## Malic enzyme (LOC100796117) in Glycine max

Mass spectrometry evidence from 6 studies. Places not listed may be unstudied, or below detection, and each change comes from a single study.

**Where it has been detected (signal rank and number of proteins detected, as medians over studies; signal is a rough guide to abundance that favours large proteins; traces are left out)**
  root | rank 55 of 5500 (1 study)
  radicle | rank 96 of 3100 (1 study)
  leaf | rank 220 of 1900 (3 studies, 120 to 1100)
  leaf (Glycine max with Tetranychus urticae) | rank 390 of 840 (1 study)
  seed | rank 2100 of 3500 (1 study)